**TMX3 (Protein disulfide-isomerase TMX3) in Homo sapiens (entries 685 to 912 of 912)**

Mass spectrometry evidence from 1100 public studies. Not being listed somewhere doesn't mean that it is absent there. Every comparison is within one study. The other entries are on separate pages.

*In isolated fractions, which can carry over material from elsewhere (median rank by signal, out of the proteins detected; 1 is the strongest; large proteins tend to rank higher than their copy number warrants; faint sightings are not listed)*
- A549 cells, late endosomes (Homo sapiens with Influenza A virus); rank 730 of 7200 (1 study)
- umbilical vein endothelial cells, mitochondria; rank 470 of 2900 (1 study)
- middle frontal gyrus, membranes; rank 380 of 1700 (1 study)
- ARPE-19 cells, late endosomes; rank 470 of 2400 (1 study)
- Ewing sarcoma xenograft tumors, plasma membrane (Homo sapiens with Mus musculus); rank 420 of 1800 (1 study)
- retinal pigment epithelium, mitochondria-enriched fraction; rank 640 of 4100 (1 study)
- fibroblasts, nucleus (Homo sapiens with Murine respirovirus); rank 820 of 6600 (1 study)
- SK-N-AS cells, plasma membrane; rank 660 of 4400 (1 study)
- fibroblasts, nucleus; rank 840 of 6600 (1 study)
- NB-EBC1 cells, plasma membrane; rank 740 of 5000 (1 study)
- SH-SY5Y cells, extracellular neuromelanin-like granules; rank 470 of 1900 (1 study)
- AMO-1 cells, cell surface; rank 670 of 3400 (1 study)
- lung, extracellular vesicles; rank 490 of 1800 (1 study)
- HEK293 cells, exported nanoparticle-condensate complexes; rank 580 of 2500 (1 study)
- plasma cells, cell surface; rank 710 of 3500 (1 study)
- brain white matter, myelin; rank 820 of 4600 (1 study)
- PNT2 cells, membranes; rank 700 of 3000 (1 study)
- HEK293T cells, microsomes; rank 1100 of 6400 (1 study)
- engineered vascular tissue, soluble extract; rank 1200 of 8100 (1 study)
- PC-3 cells, membranes; rank 960 of 4600 (1 study)
- IMR-5 cells, plasma membrane; rank 990 of 4500 (1 study)
- NLF cells, plasma membrane; rank 980 of 4300 (1 study)
- virions (Human betaherpesvirus 5 with Homo sapiens); rank 780 of 2800 (1 study)
- HEK293 cells, mitochondria; rank 1200 of 6900 (3 studies, 870 to 1300)
- cerebral cortex, microvessels; rank 1200 of 6100 (1 study)
- engineered vascular tissue, ECM-enriched extract (guanidine); rank 1300 of 7800 (1 study)
- P493-6 cells, membranes; rank 800 of 2700 (1 study)
- vascular smooth muscle cells, extracellular vesicles; rank 980 of 3900 (1 study)
- angular gyrus, Sarkosyl-soluble fraction; rank 1000 of 4000 (1 study)
- HEK293F cells, microsomes; rank 960 of 3500 (1 study)
- SH-SY5Y cells, plasma membrane; rank 1100 of 4600 (1 study)
- IMR-90 cells, insoluble fraction; rank 1400 of 7300 (1 study)
- NBL-S cells, plasma membrane; rank 1200 of 4800 (1 study)
- neuroblastoma xenograft, plasma membrane; rank 1100 of 4300 (1 study)
- hippocampus, lysis buffer extract; rank 1200 of 4300 (1 study)
- cerebral cortex, synaptoneurosomes; rank 1400 of 5400 (1 study)
- SK-N-BE(2)-C cells, plasma membrane; rank 1400 of 4900 (1 study)
- IMR-90 cells, soluble fraction; rank 1900 of 7100 (1 study)
- angular gyrus, sarkosyl-insoluble fraction; rank 2200 of 7500 (1 study)

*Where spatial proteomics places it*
- endoplasmic reticulum; U2OS cells, Flp-In 293 cells, MRC-5 cells, fibroblasts, HFFF2 cells, liver, HEK293 cells, SGBS adipocytes, THP-1 cells, iNeurons, CFBE41o- cells, A549 cells

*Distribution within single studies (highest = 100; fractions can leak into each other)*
- thyroid cancer cells 100, soft tissue cancer cell lines 68, central nervous system cancer cell lines 64, urinary tract cancer cells 60, down to large intestine cancer cell lines 21
- PC-3 cells 100, ABC-1 cells 12, RERF-LC-KJ cells 10
- BT-549 cells 100, HCC1187 cells 47, SK-BR-3 cells 47, HCC1569 cells 47, down to HCC1954 cells 20
- HCC38 cells 100, HCC1143 cells 89, SUM149PT cells 69, BT-20 cells 58, down to MCF7 cells 34
- BT-549 cells 100, SUM185PE cells 74, HCC2157 cells 74, MDA-MB-453 cells 67, down to HCC1937 cells 37
- hepatic stellate cells 100, liver sinusoidal endothelial cells 53, Kupffer cells 51, hepatocytes 5
- foreskin fibroblasts 100, embryoid bodies 25, induced pluripotent stem cells 19
- foreskin fibroblasts 100, embryoid bodies 46, embryonic stem cells 38
- foreskin fibroblasts 100, embryoid bodies 41, embryonic stem cells 36
- BV-173 cells cell surface 100, SUP-B15 cells cell surface 87, SEM cells cell surface 46, REH cells cell surface 45, down to BEL-1 cells cell surface 9
- HL-60 cells 100, ME-1 cells 59, MV4-11 cells 29, PLB-985 cells 29, down to NB4 cells 12
- RPMI-7951 cells 100, G-361 cells 92, SH-4 cells 65, SK-MEL-3 cells 61, down to A375 cells 31
- HPB-ALL cells 100, NALM-16 cells 93, SUP-B15 cells 87, TALL-104 cells 86, down to A3 cells 39
- foreskin fibroblasts 100, 2102Ep cells 23, embryonic stem cells 20
- PNT2 cells membranes 100, SK-BR-3 cells membranes 55, Caco-2 cells membranes 28
- iPSC-derived endothelial cells 100, HUVEC 69, induced pluripotent stem cells 17
- fractions of trophectoderm stem cells: nanovesicles 100, whole 39, extracellular vesicles 33
- SK-N-AS cells 100, CAL-33 cells 35, Jurkat cells 32, HEK293T cells 20
- RPE1 cells 100, U2OS cells 66, HEK293T cells 26, HCT116 cells 13
- HLF cells 100, HLE cells 89, SNU-387 cells 73, PLC/PRF/5 cells 47, down to HuH-1 cells 16
- LPS141 cells 100, BLM cells 90, SK-MEL-2 cells 80, A431 cells 60, down to NCI-H2030 cells 16
- HPAC cells 100, PANC-1 cells 49, Panc 10.05 cells 43, MIA PaCa-2 cells 42, down to AsPC-1 cells 10
- HLF cells 100, HLE cells 89, SNU-387 cells 73, PLC/PRF/5 cells 48, down to PH5CM-LTb1 cells 11
- SK-OV-3 cells 100, JHOC-5 cells 96, A2780 cells 77, ES-2 cells 75, down to KURAMOCHI cells 37
- fractions of neural stem cells: nucleus 100, whole 62, cytosol 47
- BT-549 cells 100, MCF10A cells 77, MDA-MB-231 cells 18
- fractions of HEK293T cells: REEP5-positive ER membrane vesicles 100, microsomes 11, whole 4
- fractions of HEK293T cells: SEC61b-positive ER membrane vesicles 100, microsomes 14, whole 7
- fractions of MDA-MB-231 cells: motile vesicles 100, large extracellular vesicles 55, blebbisomes 47, small extracellular vesicles 4

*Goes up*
- human 22Rv1 prostate cancer cells vs human RWPE-1 benign prostate epithelial cells | 22Rv1 prostate cancer cells vs benign RWPE-1 cells, both in MEM | 2.2-fold (n=3)
- human A375 melanoma cells | CR-1-31-B (10 nM, 36 h) vs DMSO | 1.6-fold (n=4)
- human ASC/TERT1 adipose-derived mesenchymal stem cells carrying an empty vector | osteogenic induction for 14 days vs growth medium (day 0), mock control cells | 2.5-fold (n=3)
- human bone marrow-derived mesenchymal stromal cells expanded in culture | adipogenic differentiation (14 days) vs undifferentiated | 1.9-fold (n=5)
- 10-week cortical organoids differentiated from human induced pluripotent stem cells vs human induced pluripotent stem cells (UCLiOO017-A-1 line) | cortical organoids (BrainPhys medium) vs undifferentiated iPSCs | 2-fold (n=3)
- cultured human cells (FamC set) | Torin plus ATR inhibitor vs Torin alone | 1.4-fold (n=4)
- cultured human cells | FBL knockdown vs scrambled control, 96 h | 1.5-fold (n=3)
- cultured human cells | STM METTL3 inhibitor vs DMSO | 1.5-fold (n=4)
- embryoid bodies differentiated from human hi12 iPSCs vs human hi12 induced pluripotent stem cells | embryoid bodies vs iPSCs | 1.3-fold (n=3)
- esophageal biopsies from humans | Barrett's esophagus vs normal esophagus | 1.8-fold (n=5)
- human HCT116 colorectal cancer cells | BRG1 knockout after 8 months vs early time point | 2.2-fold (n=2)
- human HEK293 cells | MRPS31 knockout vs wild type | 2-fold (n=4)
- human HEK293T cells | chronic heat stress 39 °C for 4 days vs 37 °C, Hsp90α knockout | 1.6-fold (n=3)
- human HEK293T cells | chronic heat stress 39 °C for 4 days vs 37 °C, Hsp90β knockout | 1.6-fold (n=3)
- human HEK293T cells | TIMMDC1 knockout vs wild type | 1.6-fold (n=3)
- CD34-positive hematopoietic stem cells from mobilized peripheral blood of healthy donors, expanded in vitro | 14 days on 2D polystyrene vs day 0 | 1.6-fold (n=4)
- CD34-positive hematopoietic stem cells from mobilized peripheral blood of healthy donors, expanded in vitro | 14 days on 3D PDMS scaffolds vs day 0 | 1.8-fold (n=4)
- human HFFF-TERT fibroblasts, cell-surface glycoprotein enrichment | vaccinia virus infection (18 h) vs mock | 1.7-fold (n=2)
- human HMC3 microglial cells | narciclasine (24 h) vs DMSO | 1.8-fold (n=3)
- human HMC3 microglial cells | Torin2 (24 h) vs DMSO | 1.8-fold (n=3)
- human HT-1080 fibrosarcoma cells | RSL3 vs vehicle (DMSO) | 1.4-fold (n=3)
- human HT-1080 cells | PSTK knockout vs wild type | 1.5-fold (n=5)
- human HT-1080 cells | PSTK knockout vs wild type, both treated with BSO | 1.5-fold (n=5)
- human HT-29 colorectal adenocarcinoma cells | 25 µM mitragynine (24 h) vs DMSO vehicle | 2.1-fold (n=5)
- human IMR-32 neuroblastoma cells stably transduced with shRNA lentivirus | PHLDA1 silencing vs control shRNA | 1.6-fold (n=5)
- proliferative early-passage human IMR90 lung fibroblasts | Inflachromene (5 days) vs untreated | 1.6-fold (n=3)
- H9 human embryonic stem cells differentiating into induced neurons by NGN2 induction | day 2 vs day 0 of neuronal differentiation | 1.5-fold (n=2)
- day-12 induced neurons derived from human H9 embryonic stem cells | ATG12 knockout vs wild type | 1.3-fold (n=3)
- day-12 induced neurons derived from human H9 embryonic stem cells | Torin vs untreated, in quintuple ER-phagy receptor knockout | 1.3-fold (n=3)
- human H9 embryonic stem cell-derived induced neurons at day 20 of differentiation | ATG12 knockout vs wild type | 1.5-fold (n=4)
- human iPSC-derived cells carrying doxycycline-inducible NGN2, cultured feeder-free | day 7 of neuronal induction vs undifferentiated iPSCs | 2.5-fold (n=3)
- human iPSC-derived cells carrying doxycycline-inducible NGN2, cultured feeder-free | day 14 of neuronal induction vs undifferentiated iPSCs | 2.7-fold (n=3)
- small extracellular vesicles from the supernatant of human iPSC-derived astrocytes | JC polyomavirus infection (day 28) vs mock infection | 1.9-fold (n=4)
- human iPSC-derived cardiomyocytes | day 60 vs day 5 of maturation, wild type | 3-fold (n=3)
- human iPSC-derived endothelial cells vs human induced pluripotent stem cells | iPSC-derived endothelial cells (day 21) vs undifferentiated iPSCs | 6.1-fold (n=3)
- human induced pluripotent stem cells differentiated into keratinocytes in culture | day 17 of differentiation vs day 0 | 2.2-fold (n=5)
- human KOLF2.1J iPSCs differentiated into neurons in culture | day 3 of neuronal differentiation vs undifferentiated iPSCs | 1.7-fold (n=5)
- human KOLF2.1J iPSCs differentiated into neurons in culture | day 7 of neuronal differentiation vs undifferentiated iPSCs | 1.9-fold (n=5)
- human KOLF2.1J iPSCs differentiated into neurons in culture | day 10 of neuronal differentiation vs undifferentiated iPSCs | 1.5-fold (n=5)
- human KOLF2.1J iPSCs differentiated into neurons in culture | day 14 of neuronal differentiation vs undifferentiated iPSCs | 1.5-fold (n=5)
- human KOLF2.1J iPSCs differentiated into neurons in culture | day 21 of neuronal differentiation vs undifferentiated iPSCs | 1.5-fold (n=5)
- human NGN3-inducible iPSC-derived neurons (NGN3m line) differentiated in culture | day 5 vs day 0 of doxycycline-induced NGN3 differentiation | 2.2-fold (n=3)
- human Ff-I01 iPSCs differentiated into hepatocyte-like cells in 2D culture | day 4 of differentiation vs day 0 iPSCs | 2.9-fold (n=2)
- human Ff-I01 iPSCs differentiated into hepatocyte-like cells in 2D culture | day 7 of differentiation vs day 0 iPSCs | 3.3-fold (n=3)
- human Ff-I01 iPSCs differentiated into hepatocyte-like cells in 2D culture | day 9 of differentiation vs day 0 iPSCs | 3-fold (n=3)
- human Ff-I01 iPSCs differentiated into hepatocyte-like cells in 2D culture | day 11 of differentiation vs day 0 iPSCs | 3.1-fold (n=3); this study has 3 more such comparisons
- lysosomes isolated by Lyso-IP from human K562 CRISPRi cells (total lysosomal extract) | ATP6V1E1 knockdown vs non-targeting control | 1.3-fold (n=3)
- immune cell-depleted cell pellets (tumor, hepatocyte and stromal cells) from liver tissue of patients with hepatocellular carcinoma | hepatocellular carcinoma tumor vs adjacent non-tumorous liver | 2.3-fold (n=29)
- human LNCaP prostate cancer cells vs human RWPE-1 benign prostate epithelial cells | LNCaP prostate cancer cells vs benign RWPE-1 cells, both in MEM | 1.7-fold (n=3)
- human LNCaP cells | compound T (48 h) vs DMSO | 1.8-fold (n=3)
- membrane proteins from human lung adenocarcinoma cell lines | CL1-5 cell line vs CL1-0 cell line | 4.3-fold (n=3)
- human MCF7 breast cancer cells | STARD7 shRNA knockdown vs control shRNA | 1.9-fold (n=3)
- human MDA-MB-231 triple-negative breast cancer cells | cisplatin-resistant vs cisplatin-sensitive | 1.9-fold (n=3)
- Mel-167 circulating melanoma tumor cell line with doxycycline-inducible CTTN shRNA | doxycycline-induced CTTN knockdown vs uninduced | 1.5-fold (n=3)
- human OE33 oesophageal adenocarcinoma cells | radioresistant OE33R vs parental radiosensitive OE33P | 2.2-fold (n=4)
- pancreatic cells differentiated in vitro from human embryonic stem cell line HUES8 | day 59 duct-like organoids vs day 13 pancreatic progenitors | 1.4-fold (n=3)
- human PC3 prostate cancer cells vs human RWPE-1 benign prostate epithelial cells | PC3 prostate cancer cells vs benign RWPE-1 cells, both in MEM | 2.1-fold (n=3)
- human induced pluripotent stem cell-derived retinal pigment epithelium monolayers | 48 h after enzymatic dissociation vs undissociated monolayer | 1.3-fold (n=3)
- human RPE1 cells arrested in G1 with palbociclib | palbociclib alone (enlarged) vs palbociclib plus Torin1 for 6 days | 1.3-fold (n=3)
- in vitro differentiated human SGBS adipocytes | 10 µM TBBPA vs DMSO (8 days) | 1.7-fold (n=4)
- human SH-SY5Y neuroblastoma cells | retinoic acid in 10% FBS for 6 days vs undifferentiated | 1.8-fold (n=3)
- human SH-SY5Y neuroblastoma cells | retinoic acid then retinoic acid plus TPA in 10% FBS for 6 days vs undifferentiated | 2-fold (n=3)
- human SH-SY5Y neuroblastoma cells | retinoic acid then retinoic acid plus TPA in 3% FBS for 6 days vs undifferentiated | 1.5-fold (n=3)
- human SUM159 breast cancer cells | MZ1-resistant vs parental | 1.5-fold (n=4)
- PMA-differentiated human THP-1 macrophages | MVA infection (12 h) vs mock-infected (12 h) | 1.3-fold (n=2)
- PMA-differentiated human THP-1 macrophages stimulated with LPS and IFNγ for 3 h | 2-bromopalmitate vs DMSO vehicle | 1.5-fold (n=3)
- PMA-differentiated human THP-1 macrophages vs human THP-1 cells | PMA-differentiated M0 macrophages vs undifferentiated THP-1 monocytes | 2-fold (n=3)
- human U1 promonocytic cells latently infected with HIV-1 | prostratin vs untreated | 1.3-fold (n=3)
- human U251 glioblastoma cells under continuous temozolomide treatment | temozolomide for 6 days vs untreated | 1.6-fold (n=5)
- chromatin fraction of human U2OS cells | H2O2 (60 min) vs untreated | 2-fold (n=4)
- human U937 promonocytic cells | DON vs untreated | 1.5-fold (n=3)
- human U937 promonocytic cells | DON plus prostratin vs untreated | 1.6-fold (n=3)

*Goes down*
- primary B cells isolated from human peripheral blood and cultured | EBV infection (4 days) vs uninfected | 1.4-fold (n=3)
- primary B cells isolated from human peripheral blood and cultured | EBV infection (7 days) vs uninfected | 1.5-fold (n=3)
- primary B cells isolated from human peripheral blood and cultured | EBV infection (14 days) vs uninfected | 1.3-fold (n=3)
- engineered cardiac microtissues from human embryonic stem cell-derived cardiomyocytes and fibroblasts | hESC-macrophage engraftment vs no macrophages, day 3 | 1.6-fold (n=7)
- cultured human cells (FamC set) | Torin vs DMSO | 1.5-fold (n=4)
- laser-microdissected epithelial cells from human fallopian tube lesions and high-grade serous carcinoma | invasive carcinoma vs FOXJ1-negative epithelium | 1.6-fold (n=6)
- human HCT116 cells with auxin-inducible degron-tagged UPF1 | auxin-induced UPF1 depletion (24 h) vs DMSO | 1.6-fold (n=4)
- human Flp-In T-REx HEK293 cells inducibly expressing V5-FLAG-tagged GCase or empty vector | E326K GCase overexpression vs empty vector | 1.3-fold (n=2)
- human induced pluripotent stem cells 201B7 vs human dermal fibroblasts HDF1388 in culture | iPSC 201B7 vs parental dermal fibroblasts | 5.3-fold (n=3)
- human jejunal enteroids derived from adult stem cells | apical-out suspension culture vs Matrigel culture, both in differentiation medium for 6 days | 3-fold (n=4)
- human JeKo-1 mantle cell lymphoma cells with CRISPR activation | RNF19B activation vs non-targeting control, both after CTL019 CAR-T cells | 1.7-fold (n=3)
- immortalized human KM155C25 skeletal muscle satellite cells | differentiation day 4 (96 h) vs proliferating myoblasts (day -1) | 1.4-fold (n=3)
- human MCF7 breast cancer cells | long-term estrogen-deprived (LTED) vs parental, both serum-starved and unstimulated | 2-fold (n=3)
- human MCF7 breast cancer cells | long-term estrogen-deprived (LTED) cells in their own estrogen-free medium vs parental cells in normal medium | 1.9-fold (n=3)
- human MCF7 breast cancer cells | long-term estrogen deprivation vs parental regular medium | 1.9-fold (n=3)
- human MDA-MB-231 breast cancer cells vs human MCF-10A breast epithelial cells | MDA-MB-231 triple-negative breast cancer cells vs non-tumorigenic MCF-10A cells | 4-fold (n=9)
- WHO grade I meningioma tumour tissue from patients | formalin-fixed paraffin-embedded vs fresh frozen preservation | 2-fold (n=8)
- primary human monocyte-derived macrophages differentiated in vitro from blood CD14+ monocytes | M2c (M-CSF, then IL-10) vs M1 (GM-CSF, then LPS and IFN-γ) | 2.1-fold (n=4)
- human MRC-5 lung fibroblast cells | baicalein vs control, both stimulated with TGF-β1 | 1.5-fold (n=3)
- human SH-SY5Y neuroblastoma cells | differentiated vs undifferentiated, wild type | 1.5-fold (n=3)
- human U-2 OS osteosarcoma cells | CPSF6 knockdown vs non-silencing control, both at 37 °C | 1.5-fold (n=4)
- human U-2 OS osteosarcoma cells | 32 °C vs 37 °C in non-silencing control cells | 1.5-fold (n=4)
- chromatin fraction of human U2OS ARH3 knockout cells | olaparib vs DMSO, both ARH3 knockout with 90 min H2O2 | 1.9-fold (n=4)

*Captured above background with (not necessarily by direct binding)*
- anti-FLAG pull-downs from human 293FT cells | FLAG-SPSB1 pull-down vs empty vector pull-down | quantified only in SPSB1 bait (n=4)
- anti-HA pull-downs of ER-enriched post-mitochondrial fractions from human A549 cells | calnexin-HA pull-down vs untagged-cell pull-down, mock-infected | 6.6-fold (n=6)
- surface-biotinylated proteins from immortalized human astrocyte cell line | biotin-labelled surface pull-down vs no-biotin control | quantified only in Astro biotin (n=3)
- anti-FLAG pull-downs from human cells expressing FLAG-tagged constructs | RP11-433J24.5 microprotein pull-down vs FLAG control | quantified only in RP11-433J24.5 bait (n=3)
- anti-GFP pull-downs from human ERCC1-deficient cells expressing GFP constructs | GFP-ERCC1 R156W pull-down vs GFP alone, untreated | 8.6-fold (n=4)
- streptavidin pull-downs of biotinylated proteins from human cells expressing APEX constructs | APEX-KCNK3 pull-down vs YFP or empty-vector control | quantified only in APEX-KCNK3 (n=3)
- GFP pull-downs from human cultured epithelial cells | TXNDC15-GFP pull-down vs control IP | quantified only in TXNDC15-GFP IP (n=2)
- tagged-bait pull-downs from human Flp-In T-REx 293 cells | ADAR1 p110 EAA mutant bait vs GFP control bait, no interferon | 4.3-fold (n=3)
- tagged-bait pull-downs from human Flp-In T-REx 293 cells | ADAR1 p150 EAA mutant bait vs GFP control bait, no interferon | 2.2-fold (n=3)
- biotinylated DNA pull-downs from nuclear extracts of human glioblastoma stem cells | IQGAP3 promoter region 1 DNA pull-down vs control pull-down | quantified only in promoter region 1 (n=2)
- anti-FLAG pull-downs from human HaCaT keratinocytes expressing FLAG-tagged dengue virus envelope protein | wild-type envelope pull-down vs control pull-down | 4.5-fold (n=3)
- anti-FLAG pull-downs from human HaCaT keratinocytes expressing FLAG-tagged dengue virus envelope protein | E273T envelope pull-down vs control pull-down | 6.8-fold (n=3)
- anti-FLAG pull-downs from human Flp-In T-REx HEK293 cells inducibly expressing V5-FLAG-tagged GCase or empty vector | wild-type GCase pull-down vs empty vector control | 9-fold (n=2)
- anti-FLAG pull-downs from human Flp-In T-REx HEK293 cells inducibly expressing V5-FLAG-tagged GCase or empty vector | E326K GCase pull-down vs empty vector control | 9.5-fold (n=2)
- anti-FLAG pull-downs from human Flp-In T-REx HEK293 cells inducibly expressing V5-FLAG-tagged GCase or empty vector | L444P GCase pull-down vs empty vector control | 8.1-fold (n=2)
- anti-FLAG pull-downs from human Flp-In T-REx HEK-293 cells expressing BirA-FLAG-GATAD1 | wild-type GATAD1 pull-down vs non-induced control | 3-fold (n=3)
- acyl-biotin exchange pull-downs from human HEK293T cells | with hydroxylamine vs without hydroxylamine | quantified only in with hydroxylamine (n=2)
- click chemistry streptavidin pull-downs (hydroxylamine eluted) from human HEK293T cells | alk-16 labelling vs DMSO, both hydroxylamine eluted | quantified only in alk-16 (n=3)
- streptavidin pull-downs of biotinylated proteins from human HEK293T cells transiently expressing APEX2 fusion proteins | GPER1-APEX2 proximity labelling vs APEX2-NES control | 3.6-fold (n=3)
- streptavidin pull-downs of biotinylated proteins from human HEK293T cells transiently expressing APEX2 fusion proteins | GPER1-APEX2 with estradiol vs APEX2-NES control | 3.5-fold (n=3)
- anti-myc pull-downs from human HEK293T cells | EMC1-myc (Bpa variants) pull-down vs empty vector control | 4.5-fold (n=4)
- streptavidin pull-downs of biotinylated proteins from live human HEK293T cells expressing APEX2 constructs | APEX2-lamin A fusion vs free APEX2 | 2-fold (n=4)
- anti-FLAG pull-downs from human HEK293T cells co-expressing the ISG15 conjugation enzymes E1, E2 and E3 | FLAG-GAPDH pull-down vs FLAG-GFP alone, both with conjugation-defective ISG15-AA | 2.6-fold (n=3)
- human HEK293T cells expressing EMC3-mScarlet epitope-tag constructs | ER-tag anti-HA IP vs control-tag IP | 580-fold (n=3)
- anti-FLAG pull-downs from human Huh7 cells expressing FLAG-tagged dengue virus envelope protein | wild-type envelope pull-down vs control pull-down | 11-fold (n=3)
- anti-FLAG pull-downs from human Huh7 cells expressing FLAG-tagged dengue virus envelope protein | E273T envelope pull-down vs control pull-down | 10-fold (n=3)
- GFP-Trap pull-downs from lentivirally transduced human HUVECs | mEGFP-SEC22B pull-down vs mEGFP alone pull-down | quantified only in SEC22B-GFP (n=3)
- KMT2A-rearranged B-cell precursor acute lymphoblastic leukemia patient-derived xenograft cells isolated from spleens of NSG mice | surface biotinylation pull-down vs non-biotinylated control | quantified only in Biotinylated (n=11)
- anti-HA pull-downs from human SH-SY5Y cells stably expressing HA-FLAG-tagged proteins | HA-FLAG-CCNF pull-down vs HA-FLAG-TBC1D7 pull-down | 2.6-fold (n=3)
- biotin-azide Neutravidin pull-downs of photo-crosslinked probe-labelled proteins from human SJSA-1 cells | OB-b3 probe (1 µM) vs null probe (20 µM) | quantified only in OB-b3 probe (n=4)
- biotin-azide Neutravidin pull-downs of photo-crosslinked probe-labelled proteins from human SJSA-1 cells | OP-1 probe (10 µM) vs null probe (20 µM) | quantified only in OP-1 probe (n=4)
- biotin-azide Neutravidin pull-downs of photo-crosslinked probe-labelled proteins from human SJSA-1 cells | PP-2 probe (5 µM) vs null probe (20 µM) | quantified only in PP-2 probe (n=4)
- streptavidin-type (NeutrAvidin) enrichment of probe-labelled proteins from human SJSA-1 cells | OB-b3 probe vs parent compound OB-b alone | quantified only in probe (n=4)
- biotin-neutravidin enrichments of photo-crosslinked, clicked proteins from human SJSA-1 osteosarcoma cells | probe PP-2 vs parent compound without probe | quantified only in probe (n=4)
- surface-biotinylated proteins from human U-87 MG glioblastoma cells | biotin-labelled surface pull-down vs no-biotin control | quantified only in U87 biotin (n=3)

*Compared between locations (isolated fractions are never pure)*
- Homo sapiens | embryonal carcinoma cells vs foreskin fibroblasts | 4-fold lower (n=3)
- Homo sapiens extracellular vesicles | adipocyte-fraction EVs vs stromal vascular fraction EVs | 3.3-fold higher (n=11)
- extracellular vesicles isolated by density gradient from postmortem brain tissue of individuals with Alzheimer's disease | density fraction 4 (endo-lysosomal-enriched EVs) vs fraction 1 (plasma membrane-enriched EVs) | 2.3-fold higher (n=8)
- extracellular vesicles isolated by density gradient from postmortem brain tissue of individuals with Alzheimer's disease | density fraction 8 vs fraction 1 | 2.3-fold higher (n=5)
- Homo sapiens CD4+ T cells | membrane/organelle fraction vs cytosol, resting cells | 3.3-fold higher (n=3)
- cortical brain tissue of healthy adult humans | isolated cerebral vessels vs bulk cortical tissue | 2.1-fold higher (n=4)
- Homo sapiens | embryonic stem cells vs foreskin fibroblasts | 4.6-fold lower (n=3)
- Homo sapiens | fibroblasts vs embryonic stem cells | 4.5-fold higher (n=3)
- Homo sapiens | fibroblasts vs iPSCs | 4.6-fold higher (n=3)
- Homo sapiens | foreskin fibroblasts vs H9 embryonic stem cells | 2.7-fold higher (n=3)
- Homo sapiens | foreskin fibroblasts vs HS980 embryonic stem cells | 2.8-fold higher (n=3)
- Homo sapiens foreskin fibroblasts | nuclear vs cytoplasmic fraction, mock-infected | 6.5-fold lower (n=3)
- Homo sapiens HBMEC/ciB cells | plasma membrane vs crude membrane in HBMEC/ciB cells | 1.6-fold lower (n=3)
- Homo sapiens | HCT116 vs HCT15 cells, both with BSA vehicle | 2.7-fold lower (n=6)
- human HEK293T cells expressing cleavable epitope-tagged REEP5 | microsomes vs cell lysate | 2.5-fold higher (n=3)
- human HEK293T cells expressing cleavable epitope-tagged SEC61b | microsomes vs cell lysate | 1.8-fold higher (n=3)
- Homo sapiens | hepatic stellate cells vs hepatocytes | 20-fold higher (n=3)
- Homo sapiens | HLE cells vs PH5CH hepatocytes | 2.3-fold higher (n=3)
- Homo sapiens | HT-29 cells vs iPSCs | 1.7-fold higher (n=3)
- Homo sapiens | HUVECs vs iPSCs | 4.1-fold higher (n=3)
- Homo sapiens | liver sinusoidal endothelial cells vs hepatocytes | 10-fold higher (n=3)
- extracellular vesicles from human MDA-MB-231 breast cancer cells | MoVes vs small EVs | 23-fold higher (n=3)
- human neural stem cells | nucleus vs whole cell input | 1.5-fold higher (n=4)
- human neural stem cells | nucleus vs cytosol | 2.1-fold higher (n=4)
- Homo sapiens | hSYN1::dTomato+ neurons vs SOX2::EGFP+ progenitors at day 40 | 1.3-fold lower (n=3)
- Homo sapiens | stroma vs tumor epithelium | 1.8-fold higher (n=15)
- Homo sapiens | RKO cells vs iPSCs | 1.3-fold higher (n=3)
- Homo sapiens | SCC-25 cells vs HSC-6 cells | 3.8-fold higher (n=3)
- Homo sapiens trophectoderm stem cells | extruded nanovesicles vs whole cell lysate | 2.2-fold higher (n=5)